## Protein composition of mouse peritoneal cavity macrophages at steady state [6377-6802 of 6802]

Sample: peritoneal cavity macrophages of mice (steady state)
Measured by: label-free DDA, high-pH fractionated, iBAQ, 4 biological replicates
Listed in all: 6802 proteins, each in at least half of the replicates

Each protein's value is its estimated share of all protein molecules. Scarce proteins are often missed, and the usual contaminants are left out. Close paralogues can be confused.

rank	gene name	share (ppm)	found in
6377	Tmem268	0.4	4/4
6378	Prr12	0.4	4/4
6379	Zfp217	0.4	4/4
6380	Irs2	0.4	4/4
6381	Sorbs1	0.4	4/4
6382	Igkv12-44	0.4	2/4
6383	Dennd3	0.4	4/4
6384	Zhx3	0.4	4/4
6385	Trim24	0.4	4/4
6386	Syne1	0.4	4/4
6387	Morc2a	0.4	4/4
6388	H2-Q10	0.4	3/4
6389	Polr3a	0.39	4/4
6390	Dhx57	0.39	4/4
6391	Ndrg2	0.39	4/4
6392	Mrtfa	0.39	3/4
6393	Hivep2	0.39	4/4
6394	Tubb4a	0.39	4/4
6395	Esf1	0.39	4/4
6396	Arhgap32	0.39	4/4
6397	Rpusd2	0.39	4/4
6398	Mki67	0.39	4/4
6399	Glce	0.39	4/4
6400	Mbip	0.39	4/4
6401	Cdc42ep2	0.38	4/4
6402	Gatad1	0.38	4/4
6403	Nol8	0.38	4/4
6404	Mill2	0.38	4/4
6405	Samd4b	0.38	4/4
6406	Nfil3	0.37	4/4
6407	Lztr1	0.37	4/4
6408	Ndst2	0.37	4/4
6409	Ggnbp2	0.37	4/4
6410	Nek1	0.37	4/4
6411	Lrsam1	0.37	4/4
6412	Ndufaf6	0.37	3/4
6413	Ids	0.37	4/4
6414	Msantd2	0.37	4/4
6415	Tlk1	0.37	4/4
6416	Mtg1	0.37	3/4
6417	Gkap1	0.37	3/4
6418	Slc25a44	0.37	4/4
6419	Dgkq	0.36	4/4
6420	Slc4a1	0.36	4/4
6421	Ticam1	0.36	4/4
6422	Zbtb17	0.36	4/4
6423	Phf12	0.36	4/4
6424	Cyp4b1	0.36	4/4
6425	Arhgap27	0.36	4/4
6426	Mapk8ip3	0.36	4/4
6427	Cep112	0.36	4/4
6428	Wwc2	0.36	4/4
6429	Rarg	0.36	4/4
6430	Ccpg1	0.36	4/4
6431	Dnmbp	0.35	4/4
6432	Incenp	0.35	4/4
6433	Znf865	0.35	4/4
6434	Plcg1	0.35	4/4
6435	Hycc2	0.35	4/4
6436	Rnf123	0.35	4/4
6437	Thada	0.35	4/4
6438	Kansl2	0.35	4/4
6439	Shkbp1	0.35	4/4
6440	Znf687	0.35	3/4
6441	Kat6a	0.35	4/4
6442	Gemin6	0.34	2/4
6443	Ciz1	0.34	4/4
6444	Rapgef1	0.34	4/4
6445	Trpm7	0.34	4/4
6446	Mpp7	0.34	4/4
6447	Ttc7b	0.34	4/4
6448	Adam8	0.34	4/4
6449	Tyw5	0.33	4/4
6450	Naip1	0.33	4/4
6451	Pex6	0.33	4/4
6452	Rb1	0.33	4/4
6453	Crppa	0.33	4/4
6454	Nepro	0.33	4/4
6455	Mapk8	0.33	4/4
6456	Ggt5	0.33	3/4
6457	Gimap5/Gimap3	0.33	2/4
6458	Exd2	0.33	4/4
6459	Snx25	0.33	4/4
6460	Ints6l	0.32	4/4
6461	Gpat4	0.32	3/4
6462	Ank1	0.32	4/4
6463	Kansl1	0.32	4/4
6464	Fmn1	0.32	4/4
6465	Mmp9	0.32	4/4
6466	Col15a1	0.32	4/4
6467	Hdac9	0.32	4/4
6468	Tep1	0.32	4/4
6469	Pnpla7	0.32	4/4
6470	Tcf20	0.32	4/4
6471	Serpinf1	0.32	4/4
6472	Lifr	0.32	4/4
6473	Phf1	0.32	4/4
6474	Gpatch1	0.31	4/4
6475	Dus2	0.31	4/4
6476	Gins2	0.31	4/4
6477	Rogdi	0.31	4/4
6478	Clec4a	0.31	3/4
6479	Nccrp1	0.31	4/4
6480	Osbpl1a	0.31	4/4
6481	Macroh2a2	0.31	3/4
6482	Stard9	0.31	4/4
6483	Serpine2	0.31	3/4
6484	Edem1	0.31	4/4
6485	Synj2	0.31	4/4
6486	Crybg1	0.31	4/4
6487	Aff4	0.3	4/4
6488	Znf629	0.3	4/4
6489	Brd1	0.3	4/4
6490	Camsap2	0.3	4/4
6491	Tbc1d31	0.3	4/4
6492	Haus4	0.3	4/4
6493	Dhrsx	0.3	3/4
6494	Jmjd7	0.3	4/4
6495	Angptl3	0.3	3/4
6496	Qsox1	0.3	4/4
6497	Rai1	0.3	4/4
6498	Znf106	0.3	4/4
6499	Ivns1abp	0.29	4/4
6500	Clec16a	0.29	4/4
6501	Kmt2d	0.29	4/4
6502	Sppl2b	0.29	4/4
6503	Tbc1d25	0.29	4/4
6504	Abcb4	0.29	4/4
6505	Fnip1	0.29	4/4
6506	Pcolce	0.29	4/4
6507	H2-T24	0.29	3/4
6508	Hectd4	0.29	4/4
6509	Tesk1	0.29	4/4
6510	Tmem245	0.29	4/4
6511	Pafah2	0.29	4/4
6512	Pibf1	0.28	4/4
6513	Gnptab	0.28	4/4
6514	Fam193a	0.28	4/4
6515	Prmt7	0.28	4/4
6516	Sipa1l3	0.28	4/4
6517	Mto1	0.28	4/4
6518	Slc10a7	0.28	2/4
6519	Srgap3	0.28	4/4
6520	Zmym4	0.28	4/4
6521	Nrde2	0.28	4/4
6522	Stk38l	0.27	4/4
6523	Strada	0.27	4/4
6524	Ccsap	0.27	2/4
6525	Hacl1	0.27	4/4
6526	Bbx	0.27	4/4
6527	Plxnc1	0.27	4/4
6528	Q3TTL0	0.27	4/4
6529	Tysnd1	0.27	4/4
6530	Pde5a	0.27	3/4
6531	Lcn2	0.27	3/4
6532	Nf1	0.27	4/4
6533	Kif21b	0.27	4/4
6534	Clstn1	0.27	4/4
6535	Fhip2b	0.26	4/4
6536	Myo1d	0.26	3/4
6537	Cdh13	0.26	3/4
6538	Ugt2b17	0.26	3/4
6539	Xrcc6	0.26	3/4
6540	Zfp362	0.26	4/4
6541	Sorl1	0.26	4/4
6542	Taf1	0.26	4/4
6543	Cpd	0.26	4/4
6544	Smad5	0.26	3/4
6545	Myh6/Myh7	0.25	4/4
6546	Dmxl2	0.25	4/4
6547	Vps13b	0.25	4/4
6548	Rad17	0.25	4/4
6549	Ncapg	0.25	4/4
6550	Znf451	0.25	4/4
6551	Galnt6	0.25	3/4
6552	Cdk5rap2	0.25	4/4
6553	Cdca7l	0.25	4/4
6554	Adat3	0.25	2/4
6555	Hirip3	0.25	4/4
6556	Zkscan3	0.24	4/4
6557	Fam111a	0.24	3/4
6558	Sbno2	0.24	4/4
6559	Gpr107	0.24	3/4
6560	Hax1	0.24	2/4
6561	Amy2a5	0.24	4/4
6562	Efemp1	0.24	4/4
6563	Agtpbp1	0.24	4/4
6564	Stap1	0.24	2/4
6565	Plekha6	0.23	4/4
6566	Det1	0.23	4/4
6567	Fkrp	0.23	4/4
6568	Map4k3	0.23	4/4
6569	Map1b	0.23	4/4
6570	Parvg	0.23	4/4
6571	Glt8d1	0.23	4/4
6572	Dhx33	0.23	4/4
6573	Abcb1a	0.23	4/4
6574	Igfbp5	0.22	3/4
6575	Jak3	0.22	4/4
6576	Itih2	0.22	4/4
6577	Lamb1	0.22	4/4
6578	Haus6	0.22	4/4
6579	Nbeal1	0.22	4/4
6580	Cep350	0.22	4/4
6581	H2-Ob	0.22	4/4
6582	Masp1	0.22	3/4
6583	Disc1	0.22	4/4
6584	Rasal3	0.21	4/4
6585	Capn15	0.21	4/4
6586	Jak2	0.21	4/4
6587	Prdm2	0.21	4/4
6588	Dnajc28	0.21	4/4
6589	Dagla	0.21	4/4
6590	Ccnyl1	0.21	4/4
6591	Atrn	0.21	3/4
6592	Cep120	0.21	4/4
6593	Farp2	0.21	4/4
6594	Herc1	0.21	4/4
6595	Cbx4	0.21	4/4
6596	Slc25a35	0.2	4/4
6597	Katna1	0.2	4/4
6598	Tbc1d8	0.2	4/4
6599	Mast2	0.2	4/4
6600	Tpm2	0.2	3/4
6601	Poc1b	0.2	4/4
6602	Fbxo42	0.2	3/4
6603	Ccdc168	0.2	2/4
6604	Arl6	0.2	3/4
6605	Ece1	0.19	4/4
6606	Afg3l1	0.19	4/4
6607	Gdpd2	0.19	4/4
6608	Zfc3h1	0.19	4/4
6609	Slfn9	0.19	4/4
6610	Ubn1	0.19	4/4
6611	Cep63	0.19	2/4
6612	Rbm45	0.19	3/4
6613	Ppp3cc	0.19	4/4
6614	Scaper	0.19	4/4
6615	Bgn	0.19	3/4
6616	Exoc3l2	0.19	4/4
6617	Cabin1	0.19	4/4
6618	Spty2d1	0.19	3/4
6619	Dop1a	0.19	4/4
6620	Rnf6	0.19	4/4
6621	Rrn3	0.19	3/4
6622	Spock2	0.19	3/4
6623	Alg13	0.18	2/4
6624	Sema4b	0.18	4/4
6625	Fbxo30	0.18	4/4
6626	Med12	0.18	4/4
6627	Serpina1e	0.18	2/4
6628	Rubcn	0.18	3/4
6629	Usp18	0.18	3/4
6630	Adam22	0.18	3/4
6631	Akap11	0.18	3/4
6632	Pdcd7	0.18	4/4
6633	Cdk16	0.18	3/4
6634	Zc3h12a	0.17	4/4
6635	Tspyl1	0.17	3/4
6636	Fbxw8	0.17	3/4
6637	Igkv3-7	0.17	2/4
6638	Krcc1	0.17	4/4
6639	Ttn	0.17	4/4
6640	Vwa5b1	0.17	4/4
6641	Kdm5c	0.17	3/4
6642	Clec4a3	0.17	2/4
6643	Jarid2	0.16	4/4
6644	Ofd1	0.16	4/4
6645	Nnt	0.16	4/4
6646	Trim11	0.16	2/4
6647	Znf318	0.16	4/4
6648	Mgam	0.16	4/4
6649	Adgrl2	0.16	4/4
6650	Kif23	0.16	3/4
6651	C2cd2	0.16	2/4
6652	Zfp871	0.16	4/4
6653	Tbkbp1	0.16	3/4
6654	Galnt12	0.15	3/4
6655	Rims3	0.15	3/4
6656	Fap	0.15	3/4
6657	Acot11	0.15	4/4
6658	Ltbp4	0.15	4/4
6659	Abat	0.15	2/4
6660	Ammecr1l	0.15	2/4
6661	Kat2a	0.15	4/4
6662	Anln	0.15	4/4
6663	Kif1a	0.15	4/4
6664	Tie1	0.15	3/4
6665	Aldh1a1	0.15	3/4
6666	Epc2	0.15	4/4
6667	Cd22	0.15	4/4
6668	Col6a2	0.15	4/4
6669	Hrg	0.15	4/4
6670	Kifc1	0.15	4/4
6671	Vwf	0.14	4/4
6672	Pnpla6	0.14	4/4
6673	Lcor	0.14	4/4
6674	Urb2	0.14	4/4
6675	Fam210a	0.14	3/4
6676	Igfbp3	0.14	2/4
6677	Rest	0.13	3/4
6678	Znf654	0.13	4/4
6679	Gpr89	0.13	2/4
6680	Rc3h2	0.13	4/4
6681	Brf1	0.13	3/4
6682	Serpinb6b	0.13	2/4
6683	Nkrf	0.13	4/4
6684	Ikzf3	0.13	4/4
6685	Tagln	0.12	3/4
6686	Pcnx3	0.12	4/4
6687	Ankrd28	0.12	4/4
6688	Pygm	0.12	4/4
6689	Ndst1	0.12	4/4
6690	Kmt2a	0.12	4/4
6691	Neu3	0.12	3/4
6692	Arhgap21	0.12	4/4
6693	Map3k1	0.12	4/4
6694	Kmt2b	0.12	4/4
6695	Arhgap39	0.12	4/4
6696	Egfr	0.12	4/4
6697	Snx16	0.12	2/4
6698	Focad	0.11	4/4
6699	Pigo	0.11	3/4
6700	Tnik	0.11	3/4
6701	Herc2	0.11	4/4
6702	Gucy1b1	0.11	4/4
6703	Tmem131	0.11	4/4
6704	Cdk12	0.11	4/4
6705	Znf366/Znf710	0.11	2/4
6706	Kmt2c	0.11	4/4
6707	Haus2	0.11	2/4
6708	Ddx19b	0.11	3/4
6709	Cul9	0.1	3/4
6710	Pola2	0.1	2/4
6711	Arhgap5	0.1	3/4
6712	Psd4	0.1	4/4
6713	Sema6d	0.1	3/4
6714	Dock4	0.1	4/4
6715	Adcy3	0.1	3/4
6716	Mettl17	0.1	2/4
6717	Nsd1	0.1	4/4
6718	Sytl4	0.099	4/4
6719	Rere	0.098	2/4
6720	Spta1	0.097	4/4
6721	Mttp	0.096	3/4
6722	Cep78	0.093	3/4
6723	Ube2f	0.093	2/4
6724	Lin54	0.089	4/4
6725	Abcg2	0.088	3/4
6726	Mga	0.087	4/4
6727	Patz1	0.086	4/4
6728	Sec22a	0.085	3/4
6729	Mpo	0.084	2/4
6730	Itih4	0.084	4/4
6731	Scap	0.084	4/4
6732	Fsip2	0.084	4/4
6733	Xirp2	0.083	4/4
6734	Klhl25	0.08	2/4
6735	Krt7	0.08	4/4
6736	Pm20d1	0.08	2/4
6737	Col12a1	0.079	4/4
6738	Lrp6	0.079	4/4
6739	Ncapd2	0.078	4/4
6740	Znf131	0.076	2/4
6741	Atrip	0.074	4/4
6742	Usp34	0.073	4/4
6743	Whamm	0.073	4/4
6744	Depdc5	0.072	4/4
6745	Ccdc71l	0.07	2/4
6746	Slc7a5	0.068	3/4
6747	Hcar2	0.067	2/4
6748	Oplah	0.067	4/4
6749	Bcr	0.066	4/4
6750	Wdr76	0.065	2/4
6751	Adhfe1	0.065	3/4
6752	Bcor	0.062	4/4
6753	Bcl3	0.062	3/4
6754	Efnb1	0.061	2/4
6755	Naalad2	0.06	3/4
6756	Myh10	0.058	4/4
6757	Abhd17c	0.057	2/4
6758	Trpm2	0.055	3/4
6759	Cdan1	0.054	4/4
6760	Ces3b/Ces3a	0.054	3/4
6761	Pald1	0.053	4/4
6762	Ice1	0.053	4/4
6763	Arhgap10	0.051	2/4
6764	Flt4	0.051	4/4
6765	Card11	0.051	2/4
6766	Cacna2d1	0.05	4/4
6767	Abcc10	0.05	3/4
6768	Chd9	0.048	3/4
6769	Mbl2	0.048	2/4
6770	Cd19	0.047	2/4
6771	Fem1c	0.046	4/4
6772	Ppp1r12b	0.046	3/4
6773	Mgat5	0.046	3/4
6774	Arap2	0.044	4/4
6775	Setd1b	0.043	2/4
6776	Cep152	0.043	4/4
6777	Btbd9	0.043	2/4
6778	Mmrn1	0.042	3/4
6779	Ankrd11	0.041	4/4
6780	Cyp2c29/Cyp2c39	0.041	2/4
6781	Cnnm2	0.04	4/4
6782	Fat4	0.039	4/4
6783	Lrrc1	0.037	3/4
6784	Ctnnb1	0.037	2/4
6785	Cyp4f3	0.034	2/4
6786	Mical3	0.027	3/4
6787	Lag3	0.026	2/4
6788	Tasor2	0.026	4/4
6789	Tlr1	0.026	3/4
6790	Ambra1	0.025	4/4
6791	Suco	0.025	2/4
6792	Cep192	0.025	3/4
6793	Npnt	0.024	2/4
6794	Enpp2	0.021	2/4
6795	Mical2	0.018	2/4
6796	Dst	0.018	4/4
6797	Tgfb1i1	0.017	3/4
6798	Pls1	0.014	2/4
6799	Sacs	0.012	4/4
6800	Fbn1	0.011	2/4
6801	Lrp5	0.011	2/4
6802	Sptb	0.0066	2/4